Aif1, Allograft inflammatory factor 1, Rattus norvegicus

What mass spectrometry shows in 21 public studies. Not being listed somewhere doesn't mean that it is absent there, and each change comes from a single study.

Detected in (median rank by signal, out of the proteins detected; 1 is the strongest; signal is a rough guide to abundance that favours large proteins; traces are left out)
spleen; #220 of 2600 (1 study)
oligodendrocyte precursor cells; #970 of 3400 (1 study)
spermatids; #1200 of 4200 (1 study)
spermatocytes; #1200 of 4300 (1 study)
testis; #1100 of 2900 (3 studies, 840 to 2500)
spinal cord; #1700 of 4900 (3 studies, 1200 to 3300)
kidney; #2200 of 7300 (3 studies, 1600 to 5100)
Sertoli cells; #1800 of 4400 (1 study)
cerebral cortex; #1700 of 3900 (1 study)
liver; #1500 of 2500 (4 studies, 1400 to 2300)
lung; #2600 of 6400 (2 studies, 1200 to 4000)
neurointermediate lobe of pituitary; #2900 of 7400 (2 studies, 2700 to 3000)
lateral septum; #2200 of 3800 (1 study)
hippocampus; #4000 of 8000 (3 studies, 3000 to 4300)
cardiomyocytes; #3400 of 5500 (1 study)

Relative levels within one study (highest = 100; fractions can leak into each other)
spleen 100, testis 23, lung 13, liver 8, down to kidney 6

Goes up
MCAO with 7 days reperfusion vs sham [right cerebral cortex of adult rats]: 5.5x (n=4)
MCAO with 14 days reperfusion vs sham [right cerebral cortex of adult rats]: 2.9x (n=4)
NHE6 knockout vs wild type [hippocampus of young (1.5-month-old) male rats]: 1.7x (n=7)
NHE6 knockout vs wild type [hippocampus of 8.5-month-old male rats]: 2x (n=7)

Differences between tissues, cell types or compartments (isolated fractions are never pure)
defect callus with scaffold vs contralateral bone, diabetic rats, 21 days [femoral bone tissue of rats]: 1.5x higher (n=4)
testis vs liver, both fresh frozen [Rattus norvegicus]: 2.8x higher (n=4)
testis vs kidney [Rattus norvegicus]: 2.2x higher (n=4)